## Polar metabolites in copper-chelated human SEM B-ALL cells with and without methotrexate

SEM B-cell acute lymphoblastic leukemia cells were grown for 6-8 days with the copper chelator bathocuproinedisulfonic acid (BCS); one group also received 5 nM methotrexate for the final 24 hours, and polar metabolites were compared by targeted HILIC LC-MS. Methotrexate is an antifolate that depletes reduced folates and blocks folate-dependent steps of de novo purine synthesis, including AICAR transformylase.

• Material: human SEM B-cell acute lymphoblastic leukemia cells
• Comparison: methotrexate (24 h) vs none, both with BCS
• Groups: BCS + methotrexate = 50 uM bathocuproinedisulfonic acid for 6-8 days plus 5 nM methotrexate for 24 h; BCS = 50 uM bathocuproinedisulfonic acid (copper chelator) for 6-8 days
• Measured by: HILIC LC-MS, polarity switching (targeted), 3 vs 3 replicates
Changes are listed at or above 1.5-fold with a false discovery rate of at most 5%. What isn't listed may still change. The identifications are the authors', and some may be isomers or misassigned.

Of 78 compounds tested, 1 was higher and none lower in “BCS + methotrexate” than in “BCS”.

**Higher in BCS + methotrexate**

| Compound | Fold | Consistent replicates |
| --- | --- | --- |
| AICAR | 5× | 3/3 |

AICAR, the substrate of the folate-dependent AICAR transformylase, rose about 5-fold, the expected footprint of antifolate action, here seen in cells already depleted of copper.